== Cerebrospinal fluid proteins in children with spinal muscular atrophy on nusinersen versus controls (human) ==

Spinal muscular atrophy is caused by loss of the SMN1 gene, which leads to degeneration of spinal motor neurons. Nusinersen is an antisense oligonucleotide, injected into the spinal canal, that corrects splicing of the back-up gene SMN2 so that it makes more full-length SMN protein. Cerebrospinal fluid was taken from patients after at least six months of treatment, just before a scheduled dose, and compared with fluid from age- and sex-matched children examined to exclude inflammatory disease.

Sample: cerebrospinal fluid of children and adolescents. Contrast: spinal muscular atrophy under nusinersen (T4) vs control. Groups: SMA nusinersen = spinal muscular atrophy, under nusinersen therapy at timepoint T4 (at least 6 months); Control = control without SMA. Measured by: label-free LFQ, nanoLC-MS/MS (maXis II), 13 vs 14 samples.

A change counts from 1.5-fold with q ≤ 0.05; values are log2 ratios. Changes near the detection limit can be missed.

Of 564 proteins tested, 1 was higher and 3 lower in “SMA nusinersen” than in “Control”.

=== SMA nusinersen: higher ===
symbol	protein	log2 fold change	replicates agreeing
TTR	Transthyretin	+0.6	11/13

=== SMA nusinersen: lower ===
gene name	description	log2 fold change	replicates agreeing
RTN4R	Reticulon-4 receptor	-0.8	11/12
CTSL	Procathepsin L	-0.7	10/10
SEMA7A	Semaphorin-7A	-0.7	13/13

Four proteins pass the test, and their fold changes are modest. Transthyretin, which is made mainly by the choroid plexus, is higher in patients. The lower proteins include the Nogo receptor RTN4R and semaphorin-7A, both involved in axon guidance and growth, and the lysosomal protease cathepsin L. Patients differ in disease type and in how long they had been treated before sampling.